# Protein content of subcutaneous adipose tissue from cold-exposed wild-type mice (rows 1–255 of 8696)

Subcutaneous white adipose tissue was taken from wild-type mice housed at 8°C for five days, as controls in a study of adipose-tissue-specific myoglobin knockout. Subcutaneous fat in mice is the depot most prone to 'browning', acquiring heat-producing beige adipocytes during cold exposure.

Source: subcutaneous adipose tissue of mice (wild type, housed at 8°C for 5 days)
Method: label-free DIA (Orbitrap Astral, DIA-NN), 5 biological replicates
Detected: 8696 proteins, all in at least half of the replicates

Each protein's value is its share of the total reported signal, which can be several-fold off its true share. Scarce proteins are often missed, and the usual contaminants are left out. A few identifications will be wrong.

| rank | gene | protein name | abundance (ppm) |
| --- | --- | --- | --- |
| 1 | Fabp4 | Fatty acid-binding protein, adipocyte | 95000 |
| 2 | Ca3 | Carbonic anhydrase 3 | 53000 |
| 3 | Actbl2 | Beta-actin-like protein 2 | 17000 |
| 4 | Actb | Actin, cytoplasmic 1 | 15000 |
| 5 | Ehd2 | EH domain-containing protein 2 | 12000 |
| 6 | Hbb-b1 | Hemoglobin subunit beta-1 | 11000 |
| 7 | Vim | Vimentin | 11000 |
| 8 | Eef1a1 | Elongation factor 1-alpha 1 | 11000 |
| 9 | Cavin1 | Caveolae-associated protein 1 | 10000 |
| 10 | Hba | Hemoglobin subunit alpha | 10000 |
| 11 | Cav1 | Caveolin-1 | 10000 |
| 12 | H2ax | Histone H2AX | 10000 |
| 13 | H4c1 | Histone H4 | 9100 |
| 14 | Cd36 | Platelet glycoprotein 4 | 8600 |
| 15 | H3c1/H3c2 | Histone H3.1 | 8200 |
| 16 | Aoc3 | Amine oxidase [copper-containing] 3 | 8200 |
| 17 | H2bc18 | Histone H2B type 2-B | 7100 |
| 18 | Acsl1 | Long-chain-fatty-acid--CoA ligase 1 | 7100 |
| 19 | Gapdh | Glyceraldehyde-3-phosphate dehydrogenase | 6300 |
| 20 | Dbi | Acyl-CoA-binding protein | 6100 |
| 21 | Gpd1 | Glycerol-3-phosphate dehydrogenase [NAD(+)], cytoplasmic | 5900 |
| 22 | Anxa5 | Annexin A5 | 5400 |
| 23 | Ces1d | Carboxylesterase 1D | 5300 |
| 24 | Serpina1d | Alpha-1-antitrypsin 1-4 | 5200 |
| 25 | Ywhae | 14-3-3 protein epsilon | 5100 |
| 26 | Mdh1 | Malate dehydrogenase, cytoplasmic | 4900 |
| 27 | Anxa2 | Annexin A2 | 4800 |
| 28 | Aldoa | Fructose-bisphosphate aldolase A | 4500 |
| 29 | Anxa6 | Annexin A6 | 4300 |
| 30 | Ldha | L-lactate dehydrogenase A chain | 4100 |
| 31 | Tf | Serotransferrin | 4100 |
| 32 | Serpina3k | Serine protease inhibitor A3K | 4000 |
| 33 | Eno1 | Alpha-enolase | 3900 |
| 34 | Tuba8 | Tubulin alpha-8 chain | 3800 |
| 35 | Ywhag | 14-3-3 protein gamma | 3700 |
| 36 | Mdh2 | Malate dehydrogenase, mitochondrial | 3700 |
| 37 | Atp5f1a | ATP synthase F(1) complex subunit alpha, mitochondrial | 3700 |
| 38 | Tuba1c | Tubulin alpha-1C chain | 3500 |
| 39 | Mgll | Monoglyceride lipase | 3500 |
| 40 | Hpx | Hemopexin | 3400 |
| 41 | Atp5f1b | ATP synthase F(1) complex catalytic subunit beta, mitochondrial | 3200 |
| 42 | Cavin3 | Caveolae-associated protein 3 | 3100 |
| 43 | Cavin2 | Caveolae-associated protein 2 | 3000 |
| 44 | Slc25a5 | ADP/ATP translocase 2 | 3000 |
| 45 | H1-2 | Histone H1.2 | 2900 |
| 46 | Ppia | Peptidyl-prolyl cis-trans isomerase A | 2800 |
| 47 | Tubb6 | Tubulin beta-6 chain | 2700 |
| 48 | Etfa | Electron transfer flavoprotein subunit alpha, mitochondrial | 2500 |
| 49 | Acadl | Long-chain specific acyl-CoA dehydrogenase, mitochondrial | 2500 |
| 50 | Pc | Pyruvate carboxylase, mitochondrial | 2400 |
| 51 | Tkt | Transketolase | 2400 |
| 52 | Prelp | Prolargin | 2400 |
| 53 | Plin1 | Perilipin-1 | 2400 |
| 54 | Tpi1 | Triosephosphate isomerase | 2300 |
| 55 | Cycs | Cytochrome c, somatic | 2200 |
| 56 | Fasn | Fatty acid synthase | 2200 |
| 57 | Serpina3n | Serine protease inhibitor A3N | 2000 |
| 58 | Hspa8 | Heat shock cognate 71 kDa protein | 2000 |
| 59 | Idh1 | Isocitrate dehydrogenase [NADP] cytoplasmic | 2000 |
| 60 | Rtn3 | Reticulon-3 | 1900 |
| 61 | Gstm5 | Glutathione S-transferase Mu 5 | 1900 |
| 62 | Serpina1a | Alpha-1-antitrypsin 1-1 | 1900 |
| 63 | Prdx1 | Peroxiredoxin-1 | 1900 |
| 64 | Hspa5 | Endoplasmic reticulum chaperone BiP | 1900 |
| 65 | Mgst1 | Microsomal glutathione S-transferase 1 | 1800 |
| 66 | Nme1 | Nucleoside diphosphate kinase A | 1800 |
| 67 | Gstz1 | Maleylacetoacetate isomerase | 1800 |
| 68 | Decr1 | 2,4-dienoyl-CoA reductase [(3E)-enoyl-CoA-producing], mitochondrial | 1700 |
| 69 | Aldh2 | Aldehyde dehydrogenase, mitochondrial | 1700 |
| 70 | Cat | Catalase | 1700 |
| 71 | Gnb2 | Guanine nucleotide-binding protein G(I)/G(S)/G(T) subunit beta-2 | 1700 |
| 72 | Glul | Glutamine synthetase | 1700 |
| 73 | Mpz | Myelin protein P0 | 1700 |
| 74 | Pfn1 | Profilin-1 | 1600 |
| 75 | Cs | Citrate synthase, mitochondrial | 1600 |
| 76 | Me1 | NADP-dependent malic enzyme | 1600 |
| 77 | Ywhab | 14-3-3 protein beta/alpha | 1600 |
| 78 | Acsl6 | Long-chain-fatty-acid--CoA ligase 6 | 1600 |
| 79 | Rab1a | Ras-related protein Rab-1A | 1600 |
| 80 | Fabp5 | Fatty acid-binding protein 5 | 1600 |
| 81 | Aco2 | Aconitate hydratase, mitochondrial | 1500 |
| 82 | Igkc | Immunoglobulin kappa constant | 1500 |
| 83 | Pgk1 | Phosphoglycerate kinase 1 | 1500 |
| 84 | Tubb1 | Tubulin beta-1 chain | 1500 |
| 85 | P01864 | Ig gamma-2A chain C region secreted form | 1500 |
| 86 | Etfb | Electron transfer flavoprotein subunit beta | 1500 |
| 87 | Adipoq | Adiponectin | 1500 |
| 88 | Lipe | Hormone-sensitive lipase | 1500 |
| 89 | Reep5 | Receptor expression-enhancing protein 5 | 1400 |
| 90 | Acadm | Medium-chain specific acyl-CoA dehydrogenase, mitochondrial | 1400 |
| 91 | Gsn | Gelsolin | 1400 |
| 92 | Rps27a | Ubiquitin-ribosomal protein eS31 fusion protein | 1300 |
| 93 | Pkm | Pyruvate kinase PKM | 1300 |
| 94 | Gstm1 | Glutathione S-transferase Mu 1 | 1300 |
| 95 | Spr | Sepiapterin reductase | 1300 |
| 96 | Cyb5r3 | NADH-cytochrome b5 reductase 3 | 1200 |
| 97 | Acaa2 | 3-ketoacyl-CoA thiolase, mitochondrial | 1200 |
| 98 | Eif3a | Eukaryotic translation initiation factor 3 subunit A | 1200 |
| 99 | Myo1c | Unconventional myosin-Ic | 1200 |
| 100 | Taldo1 | Transaldolase | 1200 |
| 101 | Anxa1 | Annexin A1 | 1200 |
| 102 | Lyn | Tyrosine-protein kinase Lyn | 1200 |
| 103 | Tubb3 | Tubulin beta-3 chain | 1200 |
| 104 | Adh1 | Alcohol dehydrogenase 1 | 1200 |
| 105 | Akr1b1 | Aldo-keto reductase family 1 member B1 | 1100 |
| 106 | Hsp90aa1 | Heat shock protein HSP 90-alpha | 1100 |
| 107 | H1-5 | Histone H1.5 | 1100 |
| 108 | Hspd1 | 60 kDa heat shock protein, mitochondrial | 1100 |
| 109 | Slc25a3 | Solute carrier family 25 member 3 | 1100 |
| 110 | Pgd | 6-phosphogluconate dehydrogenase, decarboxylating | 1100 |
| 111 | Bgn | Biglycan | 1100 |
| 112 | Sptan1 | Spectrin alpha chain, non-erythrocytic 1 | 1100 |
| 113 | H1-4 | Histone H1.4 | 1100 |
| 114 | Hadhb | Trifunctional enzyme subunit beta, mitochondrial | 1100 |
| 115 | Hadha | Trifunctional enzyme subunit alpha, mitochondrial | 1100 |
| 116 | Pdia3 | Protein disulfide-isomerase A3 | 1100 |
| 117 | Nid1 | Nidogen-1 | 1100 |
| 118 | Lum | Lumican | 1100 |
| 119 | Tuba4a | Tubulin alpha-4A chain | 1100 |
| 120 | Rab33b | Ras-related protein Rab-33B | 1000 |
| 121 | Dcn | Decorin | 1000 |
| 122 | Uqcrc2 | Cytochrome b-c1 complex subunit 2, mitochondrial | 1000 |
| 123 | Prxl2a | Peroxiredoxin-like 2A | 1000 |
| 124 | Mcam | Cell surface glycoprotein MUC18 | 1000 |
| 125 | Serpinh1 | Serpin H1 | 1000 |
| 126 | Ces1f | Carboxylesterase 1F | 1000 |
| 127 | Ephx2 | Bifunctional epoxide hydrolase 2 | 1000 |
| 128 | Pgam1 | Phosphoglycerate mutase 1 | 990 |
| 129 | Hsp90b1 | Endoplasmin | 990 |
| 130 | Aldh6a1 | Methylmalonate-semialdehyde/malonate-semialdehyde dehydrogenase [acylating], mitochondrial | 990 |
| 131 | Hsd17b4 | Peroxisomal multifunctional enzyme type 2 | 960 |
| 132 | Plin4 | Perilipin-4 | 960 |
| 133 | G6pdx | Glucose-6-phosphate 1-dehydrogenase X | 930 |
| 134 | Dnm2 | Dynamin-2 | 910 |
| 135 | Tubb4a | Tubulin beta-4A chain | 910 |
| 136 | Hadh | Hydroxyacyl-coenzyme A dehydrogenase, mitochondrial | 910 |
| 137 | Agpat2 | 1-acyl-sn-glycerol-3-phosphate acyltransferase beta | 900 |
| 138 | Mtco2 | Cytochrome c oxidase subunit 2 | 900 |
| 139 | Sptbn1 | Spectrin beta chain, non-erythrocytic 1 | 890 |
| 140 | Slc25a1 | Tricarboxylate transport protein, mitochondrial | 890 |
| 141 | Cltc | Clathrin heavy chain 1 | 890 |
| 142 | Vcl | Vinculin | 890 |
| 143 | Rab10 | Ras-related protein Rab-10 | 880 |
| 144 | Lgals1 | Galectin-1 | 880 |
| 145 | Fbn1 | Fibrillin-1 | 880 |
| 146 | Ywhaz | 14-3-3 protein zeta/delta | 880 |
| 147 | Bcap31 | B-cell receptor-associated protein 31 | 880 |
| 148 | Rap1b | Ras-related protein Rap-1b | 870 |
| 149 | Aspn | Asporin | 870 |
| 150 | Arhgdia | Rho GDP-dissociation inhibitor 1 | 860 |
| 151 | Cfl1 | Cofilin-1 | 860 |
| 152 | Hsp90ab1 | Heat shock protein HSP 90-beta | 850 |
| 153 | Ech1 | Delta(3,5)-Delta(2,4)-dienoyl-CoA isomerase, mitochondrial | 850 |
| 154 | Eef2 | Elongation factor 2 | 850 |
| 155 | Atp1a2 | Sodium/potassium-transporting ATPase subunit alpha-2 | 850 |
| 156 | Tubb5 | Tubulin beta-5 chain | 840 |
| 157 | Prkar2b | cAMP-dependent protein kinase type II-beta regulatory subunit | 830 |
| 158 | Gdi2 | Rab GDP dissociation inhibitor beta | 830 |
| 159 | Cox6c | Cytochrome c oxidase subunit 6C | 820 |
| 160 | Idh2 | Isocitrate dehydrogenase [NADP], mitochondrial | 820 |
| 161 | Msn | Moesin | 810 |
| 162 | Scd1 | Acyl-CoA desaturase 1 | 810 |
| 163 | Eci1 | Enoyl-CoA delta isomerase 1, mitochondrial | 810 |
| 164 | Prdx6 | Peroxiredoxin-6 | 800 |
| 165 | Phgdh | D-3-phosphoglycerate dehydrogenase | 790 |
| 166 | Cpt2 | Carnitine O-palmitoyltransferase 2, mitochondrial | 790 |
| 167 | Glud1 | Glutamate dehydrogenase 1, mitochondrial | 790 |
| 168 | Apoe | Apolipoprotein E | 780 |
| 169 | Calr | Calreticulin | 770 |
| 170 | Aldh1a7 | Aldehyde dehydrogenase, cytosolic 1 | 770 |
| 171 | Apoa1 | Apolipoprotein A-I | 770 |
| 172 | Eno3 | Beta-enolase | 770 |
| 173 | Gnas | Guanine nucleotide-binding protein G(s) subunit alpha isoforms XLas | 770 |
| 174 | Rtn4 | Reticulon-4 | 770 |
| 175 | Prdx5 | Peroxiredoxin-5, mitochondrial | 760 |
| 176 | Atp5pb | ATP synthase peripheral stalk subunit b, mitochondrial | 750 |
| 177 | Hspa9 | Stress-70 protein, mitochondrial | 740 |
| 178 | Slc27a1 | Long-chain fatty acid transport protein 1 | 740 |
| 179 | Pzp | Pregnancy zone protein | 740 |
| 180 | Scp2 | Sterol carrier protein 2 | 740 |
| 181 | Aldoc | Fructose-bisphosphate aldolase C | 730 |
| 182 | Pgm1 | Phosphoglucomutase-1 | 720 |
| 183 | Dhrs4 | Dehydrogenase/reductase SDR family member 4 | 720 |
| 184 | Prdx2 | Peroxiredoxin-2 | 710 |
| 185 | Rsu1 | Ras suppressor protein 1 | 710 |
| 186 | Nme2 | Nucleoside diphosphate kinase B | 710 |
| 187 | Echs1 | Enoyl-CoA hydratase, mitochondrial | 710 |
| 188 | Tubb4b | Tubulin beta-4B chain | 700 |
| 189 | Gpi | Glucose-6-phosphate isomerase | 690 |
| 190 | Atp5po | ATP synthase peripheral stalk subunit OSCP, mitochondrial | 690 |
| 191 | Sncg | Gamma-synuclein | 680 |
| 192 | Arf4 | ADP-ribosylation factor 4 | 680 |
| 193 | Actn4 | Alpha-actinin-4 | 670 |
| 194 | Pdhb | Pyruvate dehydrogenase E1 component subunit beta, mitochondrial | 670 |
| 195 | Pygb | Glycogen phosphorylase, brain form | 660 |
| 196 | Uqcrq | Cytochrome b-c1 complex subunit 8 | 660 |
| 197 | Apmap | Adipocyte plasma membrane-associated protein | 660 |
| 198 | Tln1 | Talin-1 | 650 |
| 199 | Rps20 | Small ribosomal subunit protein uS10 | 650 |
| 200 | Serpinb6 | Serpin B6 | 650 |
| 201 | Hnrnpa2b1 | Heterogeneous nuclear ribonucleoproteins A2/B1 | 650 |
| 202 | Ppib | Peptidyl-prolyl cis-trans isomerase B | 650 |
| 203 | Lmna | Prelamin-A/C | 650 |
| 204 | Echdc1 | Ethylmalonyl-CoA decarboxylase | 650 |
| 205 | Tmem43 | Transmembrane protein 43 | 640 |
| 206 | Ehd1 | EH domain-containing protein 1 | 640 |
| 207 | Hsd17b12 | Very-long-chain 3-oxoacyl-CoA reductase | 640 |
| 208 | Ighm | Immunoglobulin heavy constant mu | 630 |
| 209 | Dlat | Dihydrolipoyllysine-residue acetyltransferase component of pyruvate dehydrogenase complex, mitochondrial | 630 |
| 210 | Lamc1 | Laminin subunit gamma-1 | 620 |
| 211 | Gss | Glutathione synthetase | 620 |
| 212 | Serpina1e | Alpha-1-antitrypsin 1-5 | 620 |
| 213 | H1-0 | Histone H1.0 | 620 |
| 214 | Suclg1 | Succinate--CoA ligase [ADP/GDP-forming] subunit alpha, mitochondrial | 610 |
| 215 | Idh3a | Isocitrate dehydrogenase [NAD] subunit alpha, mitochondrial | 610 |
| 216 | Slc25a4 | ADP/ATP translocase 1 | 610 |
| 217 | Acadvl | Very long-chain specific acyl-CoA dehydrogenase, mitochondrial | 610 |
| 218 | Mug1 | Murinoglobulin-1 | 600 |
| 219 | Serpina3m | Serine protease inhibitor A3M | 600 |
| 220 | Fabp1 | Fatty acid-binding protein, liver | 600 |
| 221 | Ctsd | Cathepsin D | 600 |
| 222 | Pdha1 | Pyruvate dehydrogenase E1 component subunit alpha, somatic form, mitochondrial | 580 |
| 223 | Ctsb | Cathepsin B | 580 |
| 224 | Gc | Vitamin D-binding protein | 570 |
| 225 | H2-D1 | H-2 class I histocompatibility antigen, D-B alpha chain | 570 |
| 226 | Uqcrc1 | Cytochrome b-c1 complex subunit 1, mitochondrial | 570 |
| 227 | Ndufa4 | Cytochrome c oxidase subunit NDUFA4 | 560 |
| 228 | Ap2m1 | AP-2 complex subunit mu | 560 |
| 229 | Dld | Dihydrolipoyl dehydrogenase, mitochondrial | 550 |
| 230 | Hprt1 | Hypoxanthine-guanine phosphoribosyltransferase | 550 |
| 231 | Uba1 | Ubiquitin-like modifier-activating enzyme 1 | 550 |
| 232 | Blvrb | Flavin reductase (NADPH) | 540 |
| 233 | Esyt1 | Extended synaptotagmin-1 | 540 |
| 234 | Selenbp2 | Selenium-binding protein 2 | 540 |
| 235 | Capza2 | F-actin-capping protein subunit alpha-2 | 530 |
| 236 | Eef1g | Elongation factor 1-gamma | 530 |
| 237 | Mtarc2 | Mitochondrial amidoxime reducing component 2 | 530 |
| 238 | Por | NADPH--cytochrome P450 reductase | 530 |
| 239 | Acads | Short-chain specific acyl-CoA dehydrogenase, mitochondrial | 530 |
| 240 | Sdsl | Serine dehydratase-like | 530 |
| 241 | P4hb | Protein disulfide-isomerase | 530 |
| 242 | Ca2 | Carbonic anhydrase 2 | 530 |
| 243 | Atp5f1e | ATP synthase F(1) complex subunit epsilon, mitochondrial | 510 |
| 244 | Lama4 | Laminin subunit alpha-4 | 510 |
| 245 | Phb2 | Prohibitin-2 | 510 |
| 246 | Gpx4 | Phospholipid hydroperoxide glutathione peroxidase GPX4 | 510 |
| 247 | Arpc2 | Actin-related protein 2/3 complex subunit 2 | 500 |
| 248 | Gnai2 | Guanine nucleotide-binding protein G(i) subunit alpha-2 | 500 |
| 249 | Fah | Fumarylacetoacetase | 500 |
| 250 | Atp5f1c | ATP synthase F(1) complex subunit gamma, mitochondrial | 500 |
| 251 | Arf2 | ADP-ribosylation factor 2 | 490 |
| 252 | Ivd | Isovaleryl-CoA dehydrogenase, mitochondrial | 490 |
| 253 | Myh9 | Myosin-9 | 490 |
| 254 | Tmed10 | Transmembrane emp24 domain-containing protein 10 | 490 |
| 255 | Eif4a1 | Eukaryotic initiation factor 4A-I | 490 |

Typical white adipocyte proteins lead the list: FABP4, carbonic anhydrase 3, and the caveolar proteins caveolin-1, cavin-1 to -3 and EHD2, together with CD36 and AOC3. Albumin, haemoglobin, transferrin, hemopexin and serpins reflect blood and interstitial fluid within the tissue.